## ROT2 – Glucan 1\3-alpha-glucosidase ROT2 in Candida albicans [Q5A4X3]

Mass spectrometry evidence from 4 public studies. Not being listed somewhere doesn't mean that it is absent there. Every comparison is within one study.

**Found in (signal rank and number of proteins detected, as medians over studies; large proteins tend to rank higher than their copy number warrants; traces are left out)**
• cultured cells; rank 2400 of 3600 (3 studies, 1900 to 2800)
• bone marrow-derived macrophages (Mus musculus with Candida albicans); rank 5500 of 9300 (1 study)

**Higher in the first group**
• Candida albicans SC5314 cells; Lee medium vs YNB minimal medium: 2.3x (n=4)